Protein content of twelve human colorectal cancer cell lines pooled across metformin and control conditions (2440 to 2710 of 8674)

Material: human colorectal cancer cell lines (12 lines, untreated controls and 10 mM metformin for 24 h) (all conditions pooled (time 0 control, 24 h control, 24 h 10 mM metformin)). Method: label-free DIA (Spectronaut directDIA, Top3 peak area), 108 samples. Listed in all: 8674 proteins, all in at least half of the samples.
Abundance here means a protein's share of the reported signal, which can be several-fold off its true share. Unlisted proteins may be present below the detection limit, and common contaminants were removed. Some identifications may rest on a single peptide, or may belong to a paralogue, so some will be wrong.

2440. NUDT19 – Acyl-coenzyme A diphosphatase NUDT19; 59 ppm
2441. RFC5 – Replication factor C subunit 5; 59 ppm
2442. PTGES2 – Prostaglandin E synthase 2; 59 ppm
2443. NUMB – Protein numb homolog; 59 ppm
2444. DNAJC19 – Mitochondrial import inner membrane translocase subunit TIM14; 59 ppm
2445. TOMM5 – Mitochondrial import receptor subunit TOM5 homolog; 59 ppm
2446. NELFB – Negative elongation factor B; 59 ppm
2447. RCL1 – RNA 3'-terminal phosphate cyclase-like protein; 59 ppm
2448. RBM22 – Pre-mRNA-splicing factor RBM22; 59 ppm
2449. SLTM – SAFB-like transcription modulator; 59 ppm
2450. PPP2R5D – Serine/threonine-protein phosphatase 2A 56 kDa regulatory subunit delta isoform; 59 ppm
2451. LAS1L – Ribosomal biogenesis protein LAS1L; 59 ppm
2452. RNF126 – E3 ubiquitin-protein ligase RNF126; 59 ppm
2453. EXOSC9 – Exosome complex component RRP45; 59 ppm
2454. OGT – UDP-N-acetylglucosamine--peptide N-acetylglucosaminyltransferase 110 kDa subunit; 59 ppm
2455. LNPEP – Leucyl-cystinyl aminopeptidase; 59 ppm
2456. UCK1 – Uridine-cytidine kinase 1; 59 ppm
2457. RAP2A – Ras-related protein Rap-2a; 59 ppm
2458. YTHDC1 – YTH domain-containing protein 1; 59 ppm
2459. SPTLC2 – Serine palmitoyltransferase 2; 59 ppm
2460. PHAX – Phosphorylated adapter RNA export protein; 59 ppm
2461. GRN – Progranulin; 58 ppm
2462. PGM3 – Phosphoacetylglucosamine mutase; 58 ppm
2463. DHX30 – ATP-dependent RNA helicase DHX30; 58 ppm
2464. CUSTOS – Protein CUSTOS; 58 ppm
2465. MRPL28 – Large ribosomal subunit protein bL28m; 58 ppm
2466. PPID – Peptidyl-prolyl cis-trans isomerase D; 58 ppm
2467. SMARCC2 – SWI/SNF complex subunit SMARCC2; 58 ppm
2468. CNOT7 – CCR4-NOT transcription complex subunit 7; 58 ppm
2469. ADD1 – Alpha-adducin; 58 ppm
2470. UBE4A – Ubiquitin conjugation factor E4 A; 58 ppm
2471. CNPY3 – Protein canopy homolog 3; 58 ppm
2472. MRPL9 – Large ribosomal subunit protein bL9m; 58 ppm
2473. GALNT7 – N-acetylgalactosaminyltransferase 7; 58 ppm
2474. AP1S1 – AP-1 complex subunit sigma-1A; 58 ppm
2475. PHPT1 – 14 kDa phosphohistidine phosphatase; 58 ppm
2476. ALCAM – CD166 antigen; 58 ppm, seen in 105 of 108
2477. EXOSC2 – Exosome complex component RRP4; 58 ppm
2478. WRNIP1 – ATPase WRNIP1; 58 ppm
2479. MRPL38 – Large ribosomal subunit protein mL38; 58 ppm
2480. DCTN6 – Dynactin subunit 6; 58 ppm
2481. AACS – Acetoacetyl-CoA synthetase; 58 ppm
2482. PREB – Guanine nucleotide-exchange factor SEC12; 58 ppm
2483. RDH13 – Retinol dehydrogenase 13; 58 ppm
2484. TLE1 – Transducin-like enhancer protein 1; 58 ppm
2485. KIFBP – KIF-binding protein; 58 ppm
2486. OXA1L – Mitochondrial inner membrane protein OXA1L; 58 ppm
2487. DNAJB6 – DnaJ homolog subfamily B member 6; 58 ppm
2488. DCUN1D1 – DCN1-like protein 1; 58 ppm
2489. SMARCD2 – SWI/SNF-related matrix-associated actin-dependent regulator of chromatin subfamily D member 2; 58 ppm
2490. DIS3 – Exosome complex exonuclease RRP44; 58 ppm
2491. RAB3IP – Rab-3A-interacting protein; 58 ppm, seen in 104 of 108
2492. PLP2 – Proteolipid protein 2; 57 ppm
2493. QTRT1 – Queuine tRNA-ribosyltransferase catalytic subunit 1; 57 ppm
2494. RTCA – RNA 3'-terminal phosphate cyclase; 57 ppm
2495. NXT2 – NTF2-related export protein 2; 57 ppm
2496. PBK – Lymphokine-activated killer T-cell-originated protein kinase; 57 ppm
2497. PGLS – 6-phosphogluconolactonase; 57 ppm
2498. CSNK1A1L – Casein kinase I isoform alpha-like; 57 ppm, seen in 91 of 108
2499. RBFOX2 – RNA binding protein fox-1 homolog 2; 57 ppm
2500. PARS2 – Probable proline--tRNA ligase, mitochondrial; 57 ppm
2501. NDUFV3 – NADH dehydrogenase [ubiquinone] flavoprotein 3, mitochondrial; 57 ppm
2502. RPP30 – Ribonuclease P protein subunit p30; 57 ppm
2503. PELO – Protein pelota homolog; 57 ppm
2504. JMJD6 – Bifunctional arginine demethylase and lysyl-hydroxylase JMJD6; 57 ppm
2505. CD99 – CD99 antigen; 57 ppm
2506. RNMT – mRNA cap guanine-N(7) methyltransferase; 57 ppm
2507. CYB5R1 – NADH-cytochrome b5 reductase 1; 57 ppm
2508. PXN – Paxillin; 57 ppm
2509. LSS – Lanosterol synthase; 57 ppm
2510. ARHGEF7 – Rho guanine nucleotide exchange factor 7; 57 ppm
2511. COL2A1 – Collagen alpha-1(II) chain; 57 ppm, seen in 66 of 108
2512. TP53BP1 – TP53-binding protein 1; 57 ppm
2513. RAVER1 – Ribonucleoprotein PTB-binding 1; 57 ppm
2514. CTBP2 – C-terminal-binding protein 2; 57 ppm
2515. MEMO1 – Protein MEMO1; 57 ppm
2516. DYNLL2 – Dynein light chain 2, cytoplasmic; 57 ppm
2517. SH3BP1 – SH3 domain-binding protein 1; 57 ppm
2518. LSM8 – U6 snRNA-associated Sm-like protein LSm8; 56 ppm
2519. FUNDC2 – FUN14 domain-containing protein 2; 56 ppm
2520. CPPED1 – Serine/threonine-protein phosphatase CPPED1; 56 ppm
2521. CARS2 – Probable cysteine--tRNA ligase, mitochondrial; 56 ppm
2522. DHFR – Dihydrofolate reductase; 56 ppm
2523. SEPTIN8 – Septin-8; 56 ppm
2524. REPS1 – RalBP1-associated Eps domain-containing protein 1; 56 ppm
2525. UBIAD1 – UbiA prenyltransferase domain-containing protein 1; 56 ppm
2526. MRPL17 – Large ribosomal subunit protein bL17m; 56 ppm
2527. ISCU – Iron-sulfur cluster assembly enzyme ISCU; 56 ppm
2528. PRPS1 – Ribose-phosphate pyrophosphokinase 1; 56 ppm
2529. NOC2L – Nucleolar complex protein 2 homolog; 56 ppm
2530. SF3B4 – Splicing factor 3B subunit 4; 56 ppm
2531. CRPPA – D-ribitol-5-phosphate cytidylyltransferase; 56 ppm, seen in 74 of 108
2532. METAP1 – Methionine aminopeptidase 1; 56 ppm
2533. PARN – Poly(A)-specific ribonuclease PARN; 56 ppm
2534. LLGL2 – LLGL scribble cell polarity complex component 2; 56 ppm, seen in 102 of 108
2535. ATP10B – Phospholipid-transporting ATPase VB; 56 ppm, seen in 94 of 108
2536. EPPK1 – Epiplakin; 56 ppm
2537. SURF1 – Surfeit locus protein 1; 56 ppm
2538. CEBPZ – CCAAT/enhancer-binding protein zeta; 56 ppm
2539. ALG9 – Alpha-1,2-mannosyltransferase ALG9; 56 ppm, seen in 105 of 108
2540. TBCD – Tubulin-specific chaperone D; 56 ppm
2541. NUDT11 – Diphosphoinositol polyphosphate phosphohydrolase 3-beta; 56 ppm
2542. DNAJC2 – DnaJ homolog subfamily C member 2; 56 ppm
2543. ENDOD1 – Endonuclease domain-containing 1 protein; 56 ppm
2544. RP2 – Protein XRP2; 56 ppm
2545. MSH2 – DNA mismatch repair protein Msh2; 56 ppm
2546. POC5 – Centrosomal protein POC5; 56 ppm, seen in 101 of 108
2547. WBP2 – WW domain-binding protein 2; 56 ppm
2548. NT5DC3 – 5'-nucleotidase domain-containing protein 3; 56 ppm
2549. GCAT – 2-amino-3-ketobutyrate coenzyme A ligase, mitochondrial; 56 ppm
2550. PNKP – Bifunctional polynucleotide phosphatase/kinase; 55 ppm
2551. ALDH5A1 – Succinate-semialdehyde dehydrogenase, mitochondrial; 55 ppm, seen in 101 of 108
2552. CASP8 – Caspase-8; 55 ppm
2553. SGPL1 – Sphingosine-1-phosphate lyase 1; 55 ppm
2554. WTAP – Pre-mRNA-splicing regulator WTAP; 55 ppm
2555. ESF1 – ESF1 homolog; 55 ppm
2556. MYO1D – Unconventional myosin-Id; 55 ppm, seen in 107 of 108
2557. BOLA2 – BolA-like protein 2; 55 ppm
2558. HGF – Hepatocyte growth factor; 55 ppm
2559. RBM42 – RNA-binding protein 42; 55 ppm
2560. PDCD2L – Programmed cell death protein 2-like; 55 ppm
2561. NEK9 – Serine/threonine-protein kinase Nek9; 55 ppm
2562. CLPB – Mitochondrial disaggregase; 55 ppm
2563. TRAM1 – Translocating chain-associated membrane protein 1; 55 ppm
2564. ZNF622 – Cytoplasmic 60S subunit biogenesis factor ZNF622; 55 ppm
2565. DNAJC3 – DnaJ homolog subfamily C member 3; 55 ppm
2566. EPS15 – Epidermal growth factor receptor substrate 15; 55 ppm
2567. GLI3 – Transcriptional activator GLI3; 55 ppm, seen in 78 of 108
2568. ALDH16A1 – Aldehyde dehydrogenase family 16 member A1; 55 ppm
2569. RAP1A – Ras-related protein Rap-1A; 55 ppm
2570. SMARCA4 – SWI/SNF-related matrix-associated actin-dependent regulator of chromatin subfamily A member 4; 55 ppm
2571. MRPL20 – Large ribosomal subunit protein bL20m; 55 ppm
2572. COPS7B – COP9 signalosome complex subunit 7b; 55 ppm
2573. PLCB4 – 1-phosphatidylinositol 4,5-bisphosphate phosphodiesterase beta-4; 55 ppm
2574. EIF4G3 – Eukaryotic translation initiation factor 4 gamma 3; 55 ppm
2575. SFT2D2 – Vesicle transport protein SFT2B; 55 ppm
2576. CEP63 – Centrosomal protein of 63 kDa; 55 ppm
2577. ALG5 – Dolichyl-phosphate beta-glucosyltransferase; 55 ppm
2578. SH3BGRL – Adapter SH3BGRL; 55 ppm
2579. RALA – Ras-related protein Ral-A; 55 ppm
2580. TIMM22 – Mitochondrial import inner membrane translocase subunit Tim22; 55 ppm
2581. PPP5C – Serine/threonine-protein phosphatase 5; 55 ppm
2582. FLAD1 – FAD synthase; 55 ppm
2583. EHD3 – EH domain-containing protein 3; 55 ppm
2584. SYNJ1 – Synaptojanin-1; 55 ppm
2585. CISD1 – CDGSH iron-sulfur domain-containing protein 1; 55 ppm
2586. WASH3P/WASH2P – Putative WAS protein family homolog 3; 55 ppm
2587. FMO5 – Flavin-containing monooxygenase 5; 55 ppm
2588. OSTC – Oligosaccharyltransferase complex subunit OSTC; 55 ppm
2589. HP1BP3 – Heterochromatin protein 1-binding protein 3; 55 ppm
2590. UBE2E3 – Ubiquitin-conjugating enzyme E2 E3; 55 ppm
2591. PDS5A – Sister chromatid cohesion protein PDS5 homolog A; 55 ppm
2592. HGS – Hepatocyte growth factor-regulated tyrosine kinase substrate; 55 ppm
2593. LARP7 – La-related protein 7; 55 ppm
2594. PURA – Transcriptional activator protein Pur-alpha; 55 ppm
2595. HNRNPA1L2 – Heterogeneous nuclear ribonucleoprotein A1-like 2; 55 ppm
2596. TAGLN3 – Transgelin-3; 55 ppm, seen in 107 of 108
2597. PDIA5 – Protein disulfide-isomerase A5; 55 ppm
2598. WASHC5 – WASH complex subunit 5; 54 ppm
2599. GADD45GIP1 – Large ribosomal subunit protein mL64; 54 ppm
2600. PHYHIPL – Phytanoyl-CoA hydroxylase-interacting protein-like; 54 ppm, seen in 80 of 108
2601. MYO18A – Unconventional myosin-XVIIIa; 54 ppm
2602. OS9 – Protein OS-9; 54 ppm
2603. PPHLN1 – Periphilin-1; 54 ppm
2604. SRPRA – Signal recognition particle receptor subunit alpha; 54 ppm
2605. BPNT2 – Golgi-resident adenosine 3',5'-bisphosphate 3'-phosphatase; 54 ppm
2606. NDUFB3 – NADH dehydrogenase [ubiquinone] 1 beta subcomplex subunit 3; 54 ppm
2607. CD81 – CD81 antigen; 54 ppm
2608. TBC1D4 – TBC1 domain family member 4; 54 ppm
2609. ATL3 – Atlastin-3; 54 ppm
2610. FAM162A – Protein FAM162A; 54 ppm
2611. VBP1 – Prefoldin subunit 3; 54 ppm
2612. RHOT2 – Mitochondrial Rho GTPase 2; 54 ppm
2613. STAG2 – Cohesin subunit SA-2; 54 ppm
2614. KLC2 – Kinesin light chain 2; 54 ppm
2615. OVCA2 – Esterase OVCA2; 54 ppm
2616. GALNT3 – Polypeptide N-acetylgalactosaminyltransferase 3; 54 ppm, seen in 103 of 108
2617. EI24 – Etoposide-induced protein 2.4 homolog; 54 ppm
2618. UBA5 – Ubiquitin-like modifier-activating enzyme 5; 54 ppm
2619. FLYWCH2 – FLYWCH family member 2; 54 ppm
2620. MAP1S – Microtubule-associated protein 1S; 54 ppm
2621. ISY1 – Pre-mRNA-splicing factor ISY1 homolog; 54 ppm
2622. TMBIM1 – Protein lifeguard 3; 54 ppm
2623. MT1E – Metallothionein-1E; 54 ppm
2624. GYS1 – Glycogen [starch] synthase, muscle; 54 ppm
2625. ATXN2 – Ataxin-2; 54 ppm
2626. MAGED2 – Melanoma-associated antigen D2; 54 ppm
2627. SREBF1 – Sterol regulatory element-binding protein 1; 54 ppm, seen in 107 of 108
2628. KDM3B – Lysine-specific demethylase 3B; 54 ppm
2629. CPD – Carboxypeptidase D; 54 ppm
2630. CFDP1 – Craniofacial development protein 1; 54 ppm
2631. MMUT – Methylmalonyl-CoA mutase, mitochondrial; 54 ppm
2632. AFG1L – AFG1-like ATPase; 54 ppm
2633. CFL2 – Cofilin-2; 54 ppm
2634. ADNP – Activity-dependent neuroprotector homeobox protein; 54 ppm
2635. LDAH – Lipid droplet-associated hydrolase; 53 ppm
2636. NLE1 – Notchless protein homolog 1; 53 ppm
2637. CCDC86 – Coiled-coil domain-containing protein 86; 53 ppm
2638. ACSS2 – Acetyl-coenzyme A synthetase, cytoplasmic; 53 ppm
2639. STRN – Striatin; 53 ppm
2640. LIG1 – DNA ligase 1; 53 ppm
2641. FKBP11 – Peptidyl-prolyl cis-trans isomerase FKBP11; 53 ppm, seen in 101 of 108
2642. SDHC – Succinate dehydrogenase cytochrome b560 subunit, mitochondrial; 53 ppm
2643. MEAF6 – Chromatin modification-related protein MEAF6; 53 ppm
2644. SULT1A1 – Sulfotransferase 1A1; 53 ppm, seen in 91 of 108
2645. BAIAP2 – BAR/IMD domain-containing adapter protein 2; 53 ppm
2646. TP53I3 – Quinone oxidoreductase PIG3; 53 ppm
2647. GCSH – Glycine cleavage system H protein, mitochondrial; 53 ppm
2648. ARL3 – ADP-ribosylation factor-like protein 3; 53 ppm
2649. UBE2R2 – Ubiquitin-conjugating enzyme E2 R2; 53 ppm
2650. STXBP3 – Syntaxin-binding protein 3; 53 ppm
2651. DDX41 – Probable ATP-dependent RNA helicase DDX41; 53 ppm
2652. CHID1 – Chitinase domain-containing protein 1; 53 ppm
2653. GSK3B – Glycogen synthase kinase-3 beta; 53 ppm
2654. NFKB2 – Nuclear factor NF-kappa-B p100 subunit; 53 ppm
2655. TGFBI – Transforming growth factor-beta-induced protein ig-h3; 53 ppm, seen in 105 of 108
2656. SCYL1 – N-terminal kinase-like protein; 53 ppm
2657. AK4 – Adenylate kinase 4, mitochondrial; 53 ppm, seen in 105 of 108
2658. CUL5 – Cullin-5; 53 ppm
2659. ELP1 – Elongator complex protein 1; 53 ppm
2660. DUSP3 – Dual specificity protein phosphatase 3; 53 ppm
2661. CHRNA5 – Neuronal acetylcholine receptor subunit alpha-5; 53 ppm, seen in 103 of 108
2662. MTHFS – 5-formyltetrahydrofolate cyclo-ligase; 53 ppm
2663. NIP7 – 60S ribosome subunit biogenesis protein NIP7 homolog; 53 ppm
2664. GOLGA2 – Golgin subfamily A member 2; 53 ppm
2665. NT5DC1 – 5'-nucleotidase domain-containing protein 1; 53 ppm
2666. SMARCA1 – SWI/SNF-related matrix-associated actin-dependent regulator of chromatin subfamily A member 1; 53 ppm
2667. MTCH1 – Mitochondrial carrier homolog 1; 53 ppm, seen in 100 of 108
2668. DPF2 – Zinc finger protein ubi-d4; 53 ppm
2669. CHP1 – Calcineurin B homologous protein 1; 53 ppm
2670. EMC7 – Endoplasmic reticulum membrane protein complex subunit 7; 53 ppm
2671. HDAC1 – Histone deacetylase 1; 53 ppm
2672. SRPK2 – SRSF protein kinase 2; 53 ppm
2673. BABAM1 – BRISC and BRCA1-A complex member 1; 53 ppm
2674. SMAD1 – Mothers against decapentaplegic homolog 1; 52 ppm
2675. UBE2T – Ubiquitin-conjugating enzyme E2 T; 52 ppm
2676. HSPA6 – Heat shock 70 kDa protein 6; 52 ppm, seen in 97 of 108
2677. PCYT1B – Choline-phosphate cytidylyltransferase B; 52 ppm
2678. ADAM10 – Disintegrin and metalloproteinase domain-containing protein 10; 52 ppm
2679. STRN4 – Striatin-4; 52 ppm
2680. VPS26B – Vacuolar protein sorting-associated protein 26B; 52 ppm
2681. ITPA – Inosine triphosphate pyrophosphatase; 52 ppm
2682. ARL1 – ADP-ribosylation factor-like protein 1; 52 ppm
2683. METTL16 – RNA N(6)-adenosine-methyltransferase METTL16; 52 ppm
2684. LNPK – Endoplasmic reticulum junction formation protein lunapark; 52 ppm
2685. THUMPD1 – THUMP domain-containing protein 1; 52 ppm
2686. TMEM41A – Transmembrane protein 41A; 52 ppm
2687. ATPAF1 – ATP synthase mitochondrial F1 complex assembly factor 1; 52 ppm
2688. AGPAT2 – 1-acyl-sn-glycerol-3-phosphate acyltransferase beta; 52 ppm
2689. CCDC141 – Coiled-coil domain-containing protein 141; 52 ppm
2690. CAMK2D – Calcium/calmodulin-dependent protein kinase type II subunit delta; 52 ppm
2691. HERC1 – Probable E3 ubiquitin-protein ligase HERC1; 52 ppm
2692. COPS3 – COP9 signalosome complex subunit 3; 52 ppm
2693. ZC3HC1 – Zinc finger C3HC-type protein 1; 52 ppm
2694. MAP7D2 – MAP7 domain-containing protein 2; 52 ppm
2695. MRPL41 – Large ribosomal subunit protein mL41; 52 ppm
2696. DCTD – Deoxycytidylate deaminase; 52 ppm
2697. P2RX4 – P2X purinoceptor 4; 52 ppm, seen in 94 of 108
2698. SKIC2 – Superkiller complex protein 2; 52 ppm
2699. DRG2 – Developmentally-regulated GTP-binding protein 2; 52 ppm
2700. PPP4R2 – Serine/threonine-protein phosphatase 4 regulatory subunit 2; 52 ppm
2701. TRMT112 – Multifunctional methyltransferase subunit TRM112-like protein; 52 ppm
2702. STX7 – Syntaxin-7; 52 ppm
2703. ABCB11 – Bile salt export pump; 52 ppm, seen in 70 of 108
2704. POF1B – Protein POF1B; 52 ppm, seen in 97 of 108
2705. GAK – Cyclin-G-associated kinase; 52 ppm
2706. HMBS – Porphobilinogen deaminase; 52 ppm
2707. CPT2 – Carnitine O-palmitoyltransferase 2, mitochondrial; 52 ppm
2708. RPL24 – Large ribosomal subunit protein eL24; 52 ppm
2709. RBBP5 – Retinoblastoma-binding protein 5; 51 ppm
2710. USP8 – Ubiquitin carboxyl-terminal hydrolase 8; 51 ppm